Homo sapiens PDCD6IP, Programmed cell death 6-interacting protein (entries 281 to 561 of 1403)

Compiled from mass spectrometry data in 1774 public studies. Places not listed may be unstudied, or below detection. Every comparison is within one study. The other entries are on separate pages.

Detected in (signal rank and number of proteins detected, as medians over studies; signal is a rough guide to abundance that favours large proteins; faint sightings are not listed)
  kidney cortex — no. 340 of 4600 (2 studies, 260 to 420)
  low-density neutrophils — no. 280 of 3200 (1 study)
  HEK293T cells — no. 350 of 4900 (49 studies, middle half 240 to 650)
  lung endothelial cells — no. 460 of 8500 (1 study)
  left atrium — no. 360 of 5300 (1 study)
  WM239A cells — no. 420 of 7200 (1 study)
  SeAx cells — no. 290 of 3500 (1 study)
  Burkitt lymphoma tumor — no. 350 of 4900 (1 study)
  podocytes — no. 260 of 2700 (2 studies, 240 to 280)
  left atrial appendage — no. 230 of 2200 (1 study)
  colorectal cancer organoids — no. 340 of 4600 (4 studies, 100 to 670)
  HL-60 cells — no. 340 of 4600 (6 studies, 200 to 1600)
  hematopoietic stem cells — no. 300 of 3500 (1 study)
  HPAC cells — no. 250 of 2400 (3 studies, 240 to 270)
  upper respiratory tract swabs (Homo sapiens with Severe acute respiratory syndrome coronavirus 2) — no. 180 of 1200 (1 study)
  RKO cells — no. 370 of 5200 (9 studies, middle half 290 to 480)
  dermal microvascular endothelial cells — no. 420 of 6700 (2 studies, 280 to 560)
  colorectal adenoma — no. 370 of 5200 (2 studies, 240 to 490)
  cardiac endothelial cells — no. 470 of 8400 (1 study)
  Huh7 cells — no. 410 of 6500 (14 studies, middle half 220 to 660)
  colon organoids — no. 290 of 3300 (3 studies, 100 to 590)
  A375 cells — no. 390 of 5800 (15 studies, middle half 320 to 840)
  embryo — no. 180 of 1200 (1 study)
  brain endothelial cells — no. 470 of 8500 (1 study)
  lung tumor — no. 350 of 4700 (5 studies, 180 to 930)
  pancreatic cancer cells — no. 410 of 6300 (3 studies, 310 to 780)
  HPNE cells — no. 360 of 4900 (1 study)
  ALL-SIL cells — no. 300 of 3300 (1 study)
  glomerulus — no. 210 of 1600 (6 studies, 110 to 890)
  mitral valve — no. 280 of 3000 (1 study)
  NCI-H1975 cells — no. 390 of 5500 (2 studies, 250 to 520)
  adipocytes — no. 320 of 3700 (2 studies, 230 to 410)
  ECRF24 cells — no. 300 of 3300 (1 study)
  tumor pericytes — no. 390 of 5600 (1 study)
  SKOV3-IP1 cells — no. 420 of 6300 (1 study)
  Huh1 cells — no. 400 of 5900 (2 studies, 260 to 550)
  prostate cancer organoids — no. 440 of 7100 (1 study)
  BxPC-3 cells — no. 310 of 3300 (3 studies, 300 to 330)
  kidney endothelial cells — no. 490 of 8500 (1 study)
  spleen — no. 300 of 3200 (1 study)
  peripheral blood leukemia cells — no. 400 of 5600 (3 studies, 330 to 620)
  bone marrow plasma cells — no. 370 of 4900 (2 studies, 200 to 550)
  midbrain organoids — no. 350 of 4400 (2 studies, 210 to 490)
  Huh-7 Lunet cells — no. 280 of 2700 (1 study)
  SD-1 cells — no. 400 of 5700 (1 study)
  gingival crevicular fluid (Homo sapiens with microbial community) — no. 270 of 2500 (1 study)
  activated CD4+ T cells — no. 320 of 3400 (1 study)
  DLD-1 cells — no. 330 of 3800 (9 studies, middle half 250 to 470)
  HUVEC — no. 420 of 6000 (7 studies, 130 to 660)
  myoblasts — no. 280 of 2700 (2 studies, 180 to 370)
  colon submucosa/wall — no. 300 of 3000 (1 study)
  H226 cells — no. 310 of 3100 (1 study)
  conventional CD4+ T cells — no. 300 of 3000 (1 study)
  placental villi (Homo sapiens with Zika virus) — no. 310 of 3200 (1 study)
  craniopharyngioma — no. 330 of 3600 (1 study)
  brown adipocytes — no. 300 of 3100 (1 study)
  pancreatic ductal adenocarcinoma xenograft (Homo sapiens with Mus musculus) — no. 290 of 2800 (1 study)
  olfactory neuroepithelial cells — no. 300 of 2900 (1 study)
  THP-1 macrophages — no. 350 of 4000 (10 studies, middle half 260 to 520)
  astrocytes (Homo sapiens with Severe acute respiratory syndrome coronavirus 2) — no. 420 of 5600 (1 study)
  VCaP cells — no. 440 of 6300 (2 studies, 200 to 680)
  monocyte-derived dendritic cells — no. 260 of 2100 (1 study)
  THP-1 cells — no. 380 of 4400 (20 studies, middle half 260 to 470)
  ABC-1 cells — no. 320 of 3300 (1 study)
  2102Ep cells — no. 320 of 3200 (1 study)
  UPMM3 cells — no. 320 of 3200 (1 study)
  THP-1 cells (Homo sapiens with Mycobacterium marinum) — no. 320 of 3100 (1 study)
  HFF-1 cells — no. 390 of 4700 (4 studies, 250 to 590)
  carotid atherosclerotic plaque — no. 310 of 3000 (2 studies, 130 to 500)
  iPSC-derived myoblasts — no. 430 of 5700 (1 study)
  triple-negative breast cancer cells — no. 270 of 2300 (1 study)
  LNCaP cells — no. 400 of 5000 (8 studies, middle half 300 to 750)
  small airway — no. 290 of 2600 (1 study)
  epidermis — no. 250 of 1900 (5 studies, 130 to 420)
  HEK293T cells (Homo sapiens with Severe acute respiratory syndrome coronavirus 2) — no. 420 of 5200 (1 study)
  SNU-387 cells — no. 460 of 6300 (2 studies, 300 to 620)
  white blood cells — no. 260 of 2100 (2 studies, 230 to 300)
  blood platelets — no. 250 of 1900 (3 studies, 170 to 650)
  adipose tissue mast cells — no. 320 of 3000 (1 study)
  air-liquid interface bronchial epithelial cultures (Homo sapiens with Rhinovirus C) — no. 250 of 1900 (1 study)
  HCT-15 cells — no. 450 of 5900 (2 studies, 420 to 470)
  astrocytes — no. 370 of 4000 (3 studies, 260 to 510)
  pancreatic tumor stroma — no. 260 of 1900 (1 study)
  pancreatic islets — no. 400 of 4700 (3 studies, 170 to 720)
  hCMEC/D3 cells — no. 430 of 5500 (2 studies, 380 to 480)
  HFFF-TERT fibroblasts (Homo sapiens with human cytomegalovirus) — no. 440 of 5800 (1 study)
  PSN1 cells — no. 550 of 8900 (1 study)
  liver spheroids — no. 360 of 3700 (2 studies, 230 to 480)
  liver microtissues — no. 210 of 1300 (1 study)
  LOUCY cells — no. 360 of 3600 (1 study)
  platelets — no. 330 of 3100 (7 studies, 210 to 490)
  ascending colon — no. 280 of 2300 (1 study)
  H9 embryonic stem cells — no. 400 of 4600 (1 study)
  prostate — no. 300 of 2500 (4 studies, 200 to 450)
  pancreatic stroma — no. 260 of 2000 (1 study)
  kidney tubules — no. 420 of 5000 (1 study)
  limbal epithelial stem cells — no. 380 of 4100 (1 study)
  perirhinal cortex — no. 420 of 4900 (1 study)
  P12-ICHIKAWA cells — no. 340 of 3300 (1 study)
  chronic lymphocytic leukemia cells — no. 370 of 3800 (3 studies, 140 to 550)
  BT-474 cells — no. 460 of 5800 (4 studies, 160 to 940)
  CD34+ bone marrow cells — no. 380 of 4100 (1 study)
  skeletal muscle myotubes — no. 350 of 3400 (2 studies, 150 to 550)
  CD3+ T cells — no. 330 of 3100 (1 study)
  pancreatic β-like cell spheroids — no. 290 of 2400 (1 study)
  SK-N-SH cells (Homo sapiens with Japanese encephalitis virus) — no. 340 of 3200 (1 study)
  skin mast cells — no. 320 of 2900 (1 study)
  breast — no. 260 of 1900 (5 studies, 240 to 610)
  ACHN cells — no. 350 of 3400 (1 study)
  U251 cells — no. 450 of 5400 (3 studies, 310 to 1000)
  MKL-1 cells (Homo sapiens with Merkel cell polyomavirus) — no. 380 of 3900 (1 study)
  Ewing sarcoma cells — no. 530 of 7300 (1 study)
  NT2-D1 cells — no. 430 of 4800 (1 study)
  BPH1 cells — no. 250 of 1600 (1 study)
  OE19 cells — no. 350 of 3200 (1 study)
  PC-3 and PC-3M cells — no. 320 of 2600 (1 study)
  Capan-2 cells — no. 300 of 2400 (3 studies, 240 to 360)
  COR-L24 cells — no. 570 of 8500 (1 study)
  regulatory T cells — no. 350 of 3100 (1 study)
  LPS141 cells — no. 570 of 8200 (1 study)
  vertebra — no. 480 of 5700 (1 study)
  HCC1937 cells — no. 400 of 4100 (1 study)
  induced neurons — no. 480 of 5900 (5 studies, 320 to 1100)
  aortic smooth muscle cells — no. 460 of 5300 (1 study)
  Hs 766T cells — no. 310 of 2400 (2 studies, 290 to 340)
  placental villi — no. 360 of 3200 (1 study)
  IMR-90 cells — no. 550 of 7500 (1 study)
  MNT-1 cells — no. 490 of 5800 (2 studies, 400 to 570)
  SK-N-SH cells (Homo sapiens with West Nile virus) — no. 360 of 3200 (1 study)
  tear fluid — no. 310 of 2400 (7 studies, 80 to 500)
  AML blasts — no. 490 of 5800 (2 studies, 460 to 510)
  medulloblastoma — no. 560 of 7700 (2 studies, 460 to 660)
  PNT1A cells — no. 470 of 5300 (1 study)
  SUM159PT cells — no. 480 of 5600 (6 studies, 260 to 900)
  Merkel cell carcinoma xenograft tumor (Homo sapiens with Mus musculus) — no. 670 of 11000 (1 study)
  SQ20B cells — no. 370 of 3200 (1 study)
  microglia — no. 550 of 7200 (1 study)
  colon — no. 430 of 4300 (9 studies, middle half 260 to 580)
  epithelium overlying fibroblastic foci — no. 330 of 2500 (1 study)
  NB1 cells — no. 600 of 8300 (2 studies, 220 to 970)
  anterior lens capsule — no. 480 of 5500 (1 study)
  leukemic stem/progenitor cells — no. 580 of 7800 (1 study)
  C-28/I2 cells — no. 410 of 3800 (1 study)
  coronary artery endothelial cells — no. 410 of 3900 (4 studies, 210 to 800)
  entorhinal cortex — no. 460 of 4800 (1 study)
  2-cell embryo — no. 520 of 6100 (1 study)
  synovial fibroblasts — no. 420 of 4100 (2 studies, 210 to 640)
  naive B cells — no. 380 of 3300 (2 studies, 270 to 490)
  LNCaP-abl cells — no. 290 of 1900 (1 study)
  A549-ACE2 cells (Homo sapiens with Severe acute respiratory syndrome-related coronavirus) — no. 500 of 5700 (1 study)
  UPMM2 cells — no. 370 of 3000 (1 study)
  PEER cells — no. 390 of 3400 (1 study)
  MKN cells — no. 320 of 2200 (1 study)
  infrarenal aorta — no. 320 of 2300 (1 study)
  MD55A3 cells — no. 590 of 7700 (1 study)
  skin — no. 300 of 2000 (13 studies, middle half 220 to 560)
  H1299 cells — no. 580 of 7300 (3 studies, 430 to 720)
  LX-2 cells — no. 580 of 7300 (2 studies, 480 to 670)
  LM2 cells — no. 580 of 7400 (1 study)
  differentiated neural progenitor cells — no. 520 of 5900 (1 study)
  Panc-1 cells — no. 510 of 5600 (8 studies, middle half 360 to 600)
  esophagus — no. 360 of 2800 (6 studies, 81 to 660)
  mobilized peripheral blood CD34+ cells — no. 620 of 8300 (1 study)
  MOLT-16 cells — no. 400 of 3400 (1 study)
  urinary bladder — no. 380 of 3100 (2 studies, 220 to 540)
  ileal surface epithelium — no. 220 of 1100 (1 study)
  endometrium — no. 440 of 4000 (1 study)
  cerebral cortex — no. 510 of 5500 (5 studies, 380 to 1200)
  red blood cells — no. 170 of 620 (6 studies, 140 to 350)
  UT-7 cells — no. 530 of 5900 (1 study)
  articular chondrocytes — no. 590 of 7200 (1 study)
  bone marrow reticulocytes — no. 290 of 1700 (1 study)
  cholangiocytes — no. 600 of 7500 (1 study)
  dorsolateral prefrontal cortex — no. 370 of 2800 (1 study)
  LS174T cells — no. 480 of 4700 (2 studies, 270 to 700)
  3D intestinal model — no. 230 of 1100 (1 study)
  lymph node perfusate — no. 270 of 1500 (1 study)
  astrocytes (Homo sapiens with Human immunodeficiency virus 1 with Severe acute respiratory syndrome coronavirus 2) — no. 530 of 5600 (1 study)
  SK-N-SH cells — no. 410 of 3300 (1 study)
  DU145 cells — no. 560 of 6200 (2 studies, 490 to 620)
  induced pluripotent stem cells — no. 590 of 7000 (20 studies, middle half 390 to 880)
  SK-BR-3 cells — no. 530 of 5600 (3 studies, 99 to 670)
  glioblastoma tumor — no. 400 of 3100 (1 study)
  lung — no. 400 of 3200 (10 studies, middle half 310 to 630)
  D283 Med cells — no. 700 of 9600 (1 study)
  DKFZ-BT66 cells — no. 540 of 5700 (1 study)
  HMEC-1 cells — no. 410 of 3300 (1 study)
  MCF7 cells — no. 460 of 4200 (37 studies, middle half 260 to 600)
  nasal mucosa — no. 350 of 2400 (2 studies, 140 to 570)
  T-REx-293 cells — no. 610 of 7100 (2 studies, 450 to 760)
  hepatocyte-like cells — no. 410 of 3300 (1 study)
  QBI-293 cells — no. 600 of 7000 (1 study)
  SK-MEL-2 cells — no. 650 of 8000 (1 study)
  pelvis — no. 530 of 5400 (1 study)
  Calu-3 cells (Homo sapiens with Severe acute respiratory syndrome coronavirus 2) — no. 620 of 7400 (4 studies, 150 to 950)
  OV81.2 cells — no. 620 of 7200 (1 study)
  hippocampus — no. 470 of 4100 (4 studies, 170 to 780)
  HFF cells infected with parasites (Toxoplasma gondii with Homo sapiens) — no. 460 of 4000 (1 study)
  retina — no. 470 of 4100 (2 studies, 250 to 680)
  SUIT-2 cells — no. 350 of 2300 (2 studies, 340 to 360)
  trophoblast stem cells — no. 530 of 5200 (2 studies, 220 to 830)
  CA1 region of hippocampus — no. 540 of 5300 (1 study)
  skin dermal-epidermal junction — no. 220 of 920 (1 study)
  MV4-11 cells — no. 590 of 6300 (6 studies, 250 to 800)
  MCF7-TR cells — no. 260 of 1300 (1 study)
  RD cells (Homo sapiens with Enterovirus A71) — no. 380 of 2600 (1 study)
  T cells — no. 460 of 3700 (7 studies, 130 to 800)
  BT-20 cells — no. 580 of 6000 (2 studies, 420 to 740)
  NT2 cells — no. 580 of 6100 (2 studies, 480 to 690)
  NCI-H1650 cells — no. 430 of 3300 (1 study)
  Jurkat cells — no. 560 of 5600 (19 studies, middle half 430 to 770)
  germinal vesicle oocytes — no. 580 of 6000 (1 study)
  BT12 cells — no. 360 of 2400 (1 study)
  pancreas — no. 450 of 3600 (6 studies, 300 to 670)
  KGN cells — no. 480 of 4100 (3 studies, 360 to 660)
  UMRC-2 cells — no. 370 of 2400 (1 study)
  iPSC-derived macrophages — no. 510 of 4500 (4 studies, 370 to 580)
  neural stem cell spheroids — no. 390 of 2600 (1 study)
  CD4+ T cells — no. 550 of 5200 (4 studies, 330 to 2600)
  medulloblastoma tumor — no. 690 of 8300 (1 study)
  SK-N-BE(2) cells — no. 620 of 6600 (2 studies, 240 to 1000)
  CCRF-CEM cells — no. 460 of 3600 (1 study)
  hTERT-BJ-5ta fibroblasts — no. 370 of 2300 (1 study)
  H4 cells — no. 550 of 5100 (1 study)
  lung adenocarcinoma cells — no. 650 of 7100 (2 studies, 450 to 840)
  RMG-1 cells — no. 390 of 2500 (1 study)
  H1792 cells — no. 410 of 2900 (1 study)
  exocrine pancreas — no. 590 of 5800 (2 studies, 500 to 680)
  keratinocytes — no. 490 of 4100 (6 studies, 190 to 670)
  mature monocyte-derived dendritic cells — no. 480 of 3800 (1 study)
  22Rv1 cells — no. 550 of 5100 (9 studies, middle half 400 to 670)
  jejunal enterocytes — no. 610 of 6200 (1 study)
  HepAD38 cells — no. 520 of 4400 (1 study)
  A2780 cells — no. 610 of 6100 (4 studies, 140 to 800)
  SK-MEL-28 cells — no. 650 of 7000 (2 studies, 410 to 900)
  cortical organoids — no. 540 of 4800 (5 studies, 210 to 720)
  SK-MEL-147 cells — no. 700 of 8000 (1 study)
  hepatic progenitor cells — no. 460 of 3400 (1 study)
  SUP-T1 cells — no. 410 of 2700 (2 studies, 270 to 550)
  TT cells — no. 710 of 8100 (1 study)
  terminal ileum — no. 310 of 1500 (1 study)
  HEK293 cells — no. 580 of 5400 (53 studies, middle half 450 to 760)
  dermal fibroblasts — no. 580 of 5300 (10 studies, middle half 390 to 800)
  iPSC-derived microglia — no. 550 of 4800 (4 studies, 180 to 760)
  melanoma — no. 680 of 7300 (3 studies, 240 to 890)
  KARPAS-45 cells — no. 460 of 3400 (1 study)
  Ishikawa cells — no. 580 of 5400 (2 studies, 150 to 1000)
  HBLAK cells — no. 390 of 2400 (1 study)
  oral squamous cell carcinoma — no. 540 of 4600 (1 study)
  MIA PaCa-2 cells — no. 570 of 5000 (12 studies, middle half 330 to 790)
  NIH:OVCAR-3 cells — no. 560 of 4900 (1 study)
  DAOY cells — no. 620 of 5900 (2 studies, 410 to 830)
  SH-SY5Y cells — no. 680 of 7100 (15 studies, middle half 370 to 810)
  AGS cells — no. 590 of 5300 (3 studies, 430 to 670)
  tear fluid and conjunctival cells — no. 270 of 1100 (1 study)
  Flp-In 293 cells — no. 710 of 7700 (1 study)
  B-ALL cells — no. 350 of 1800 (1 study)
  VM-Cub-1 cells — no. 400 of 2400 (1 study)
  skull bone marrow — no. 540 of 4300 (1 study)
  HAP1 cells — no. 690 of 7000 (12 studies, middle half 430 to 830)
  Flp-In T-REx 293 cells — no. 750 of 8300 (1 study)
  T-ALL cells — no. 570 of 4800 (2 studies, 230 to 910)
  KCNR cells — no. 770 of 8700 (1 study)
  leukocytes — no. 240 of 880 (1 study)
  MAST109 cells — no. 770 of 8700 (1 study)
  bone marrow mesenchymal stromal cells — no. 580 of 4800 (2 studies, 200 to 960)
  Mast97 cells — no. 780 of 8700 (1 study)
  JSQ-3 cells — no. 470 of 3300 (1 study)
  ERα-CALUX cells — no. 570 of 4700 (1 study)
  endothelial colony forming cells — no. 760 of 8300 (1 study)
  thymus — no. 460 of 3100 (1 study)
  proximal colon — no. 330 of 1600 (1 study)
  HEL cells — no. 620 of 5500 (1 study)
  pancreatic cancer cell lines — no. 500 of 3500 (1 study)
  MCF10A cells — no. 490 of 3400 (11 studies, middle half 310 to 590)
  BeWo b30 cells — no. 530 of 4000 (1 study)
  saliva (microbial community with Homo sapiens) — no. 280 of 1100 (1 study)
  mature monocyte-derived dendritic cells (Homo sapiens with human herpesvirus 1) — no. 520 of 3800 (1 study)
  prostate cancer cells — no. 710 of 7100 (3 studies, 520 to 1100)
  telencephalic organoids — no. 650 of 5900 (1 study)
  testis — no. 530 of 3900 (2 studies, 69 to 990)